Title: EIF5A, Eukaryotic translation initiation factor 5A in Canis lupus

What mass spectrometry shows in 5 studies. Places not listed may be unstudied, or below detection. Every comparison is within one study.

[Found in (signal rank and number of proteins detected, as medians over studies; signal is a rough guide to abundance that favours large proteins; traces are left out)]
endothelial colony-forming cells [rank 200 of 7200 (1 study)]
MDCK cells (Canis lupus familiaris with Influenza A virus) [rank 230 of 1300 (1 study)]
SI-6 cells (Canis lupus familiaris with Influenza A virus) [rank 240 of 1300 (1 study)]
mammary tumor [rank 1300 of 2000 (1 study)]

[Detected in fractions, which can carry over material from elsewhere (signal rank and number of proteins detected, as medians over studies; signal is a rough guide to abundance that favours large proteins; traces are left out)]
duodenum, mucus [rank 510 of 3300 (1 study)]
jejunum, mucus [rank 530 of 3500 (1 study)]
distal colon, mucus [rank 550 of 3600 (1 study)]
proximal colon, mucus [rank 680 of 3200 (1 study)]
dog uterine stromal cells, extracellular vesicles [rank 590 of 2200 (1 study)]
ileum, mucus [rank 710 of 3100 (1 study)]
cecum, mucus [rank 800 of 2700 (1 study)]